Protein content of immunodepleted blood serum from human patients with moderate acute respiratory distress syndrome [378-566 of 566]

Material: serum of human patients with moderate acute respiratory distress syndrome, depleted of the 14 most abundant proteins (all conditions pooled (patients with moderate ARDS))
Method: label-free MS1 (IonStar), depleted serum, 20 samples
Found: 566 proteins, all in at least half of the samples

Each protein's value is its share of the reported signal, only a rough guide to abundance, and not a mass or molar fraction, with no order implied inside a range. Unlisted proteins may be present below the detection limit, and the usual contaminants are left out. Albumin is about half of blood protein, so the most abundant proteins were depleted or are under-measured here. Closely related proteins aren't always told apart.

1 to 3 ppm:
ADAMDEC1; ADAMTSL2; ADGRG6; ARHGDIB; ASGR2; AXL; BLVRB; CALR; CALU; CAMP; CD55; CDHR5; CFHR4; CHI3L1; CKM; CR2; CTSA; CTSC; CTSZ; DSC2; EEF1A1P5; ENO2; EZR; FUCA1; GAPDH; GLIPR2; GOLGA6L1; GOLGA6L22; GOLGA6L6; HLA-A.
HLA-C; HLA-H; IGLV3-9; ITGB1; KRT8; MMRN2; MSN; NEGR1; NEO1; NOTCH2; NPC2; OIT3; PDIA3; PGK1; PKM; PLXDC2; PLXNB1; PPIB; PRAP1; PTPRM; REG1A; REG1B; RNASE2; RNH1; RTN4RL2; SEMA4B; SH3BGRL3; TAGLN2; TFPI; TRIM23.
VCL; ZFX.

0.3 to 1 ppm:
ADGRL4; ALDH1A1; B3GNT8; BLMH; BPGM; CA3; CD84; CDHR2; CNTFR; CNTN3; CNTN4; CPQ; CRHBP; CTSB; DNAH5; ENDOD1; EXT1; EXT2; FAP.
FLNA; FSTL1; GALNT2; GHR; GOT1; GPNMB; GSR; GSS; HEXB; HLA-B; HPSE; HSP90AB1; HSPA1B; HSPA2; HSPA8; ICAM3; IDH1; IGKV3-20; IGLV1-51.
IGLV3-10; IGLV3-21; ITPRIPL1; LAMA2; LAMB2; LGALS1; LIPC; LMAN2; MAN2A2; MANBA; MARCO; MB; MET; MYOC; NCAM2; NIF3L1; NRP2; OGN; OLFM2.
P4HB; PDGFRB; PM20D1; PRCP; PRKCSH; PTPRC; RELN; SELP; SERPINA11; SERPINB1; SERPINE2; SFTPB; TGFB1; TIE1; TIMD4; TRHDE; UMOD; YWHAZ; ZNF257.

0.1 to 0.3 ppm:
ALAD; APMAP; ATF6B; CD59; CES1; DDT; ENPEP; FCGRT.
GPI; GSTP1; HEXA; IGHE; IGHV2-26; IGKV1-8; IGLV2-11; IGLV8-61.
L1CAM; LAMC1; MDH1; NRCAM; OSMR; P0DOX4 (Immunoglobulin epsilon heavy chain); PDLIM1; PGD.
PKHD1L1; PNP; SEMA4A; TLN1; TPM4; TUBB3; ZFR.

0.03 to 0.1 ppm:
ACY1; GOLM1; HPD; HSP90AA1; PCDH12; PIGR; PNLIP; PSMA5; SLC38A10; TPM2; TUBA1A; TUBA1B; TUBA1C; TUBA4A; VASP.

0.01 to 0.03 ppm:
CCL16; GGT7.

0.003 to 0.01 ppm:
IGLV5-45.

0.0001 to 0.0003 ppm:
HSPD1; TGFBR3.